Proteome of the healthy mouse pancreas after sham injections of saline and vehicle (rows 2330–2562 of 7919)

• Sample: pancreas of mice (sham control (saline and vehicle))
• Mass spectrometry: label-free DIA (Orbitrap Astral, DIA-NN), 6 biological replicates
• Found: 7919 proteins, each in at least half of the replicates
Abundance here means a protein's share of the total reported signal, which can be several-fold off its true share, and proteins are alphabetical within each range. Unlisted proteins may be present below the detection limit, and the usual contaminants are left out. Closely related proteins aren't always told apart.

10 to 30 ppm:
• Acin1
• Acot11
• Acot9
• Acsl6
• Actr10
• Add3
• Afg3l2
• Ahcyl1
• Ahnak2
• Aida
• Ak4
• Akt2
• Aldh1b1
• Amdhd2
• Ap1s3
• Apip
• Atg4b
• Atg7
• Aven
• B3galnt2
• Bcs1l
• Bles03
• Bms1
• Bpgm
• Brcc3
• C1galt1
• C2cd2
• Camk1d
• Cbr2
• Ccar1
• Ccdc127
• Cdc42bpb
• Cdc5l
• Cfb
• Cfh
• Ckap5
• Ckb
• Clip1
• Clns1a
• Clpx
• Clta
• Cluh
• Cnot8
• Cog2
• Comtd1
• Coq6
• Coq7
• Coro7
• Cpe
• Cpt1a
• Cr1l
• Cul1
• Cxadr
• D8Ertd738e
• Dcps
• Dek
• Dgat1
• Dhrs7b
• Dnaja3
• Dnajc5
• Dpp9
• Dpyd
• Dsg2
• Dynlt3
• Eci2
• Eif4ebp1
• Elmo3
• Emd
• Epb41l5
• Erap1
• Etv6
• Exd2
• Farp2
• Fbp2
• Fermt2
• Fhip2a
• Fkbp5
• Flot2
• Fmo2
• Focad
• Foxk1
• Galm
• Galnt7
• Gba1
• Gbe1
• Gcsh
• Gnaq
• Gpihbp1
• Gtf2i
• H2-Q10
• H2-Q7
• Hdhd3
• Hectd3
• Hmgn2
• Hnrnpul1
• Hspa1b
• Ifrd2
• Ighg1
• Igkv6-23
• Ilf3
• Ipo9
• Itih2
• Kri1
• Lbr
• Lcmt1
• Lgals3
• Lgmn
• Lmod1
• Lsm6
• Ltf
• Man2b1
• Map2k1
• Map2k3
• Map7
• Mdp1
• Me1
• Me2
• Mgll
• Mgst3
• Micos10
• Mob2
• Mrc1
• Mrpl12
• Mrpl18
• Mrps28
• Mrps9
• Mrto4
• Mtatp6
• Mthfs
• Mtmr10
• Myo18a
• Myo1e
• Nfic
• Nhlrc2
• Nmnat3
• Nqo2
• Nr2c2ap
• Nsdhl
• Ntaq1
• Nub1
• Nudcd2
• Nudt2
• Orm1
• P2rx4
• Pdk1
• Pef1
• Picalm
• Pigt
• Pkp2
• Pls3
• Polb
• Poldip2
• Pomgnt2
• Ppm1h
• Ppp2ca
• Ppp4c
• Prom2
• Prps1l1
• Psmd9
• Pstk
• Pter
• Ptpn11
• Puf60
• Q9CYI0 – Protein Njmu-R1
• Qpctl
• Rab35
• Rabggtb
• Raly
• Rbbp4
• Rbmxl1
• Reep6
• Rint1
• Romo1
• Rrp1b
• Ruvbl2
• Safb
• Sccpdh
• Sdc4
• Sema7a
• Sf3a1
• Sf3a3
• Sh3glb1
• Shroom4
• Slc35b1
• Smap1
• Smco4
• Smoc1
• Smpd2
• Snx1
• Snx9
• Speg
• Srrt
• Stam
• Stambp
• Stat3
• Strn
• Stx7
• Syngr2
• Sytl5
• Tars2
• Thy1
• Tial1
• Timm17b
• Timm9
• Tjp2
• Tln2
• Tmem30a
• Tnpo3
• Top1
• Trim56
• Trmt112
• Tubal3
• Txndc12
• Txnrd2
• Ube2f
• Ube2g2
• Ubxn1
• Usp47
• Utp20
• Vps11
• Vps28
• Vps52
• Vti1b
• Vtn
• Wasf2
• Wdr13
• Wdr37
• Wnk1
• Xpot
• Xrn2
• Ythdf2
• Znf207
• Zzef1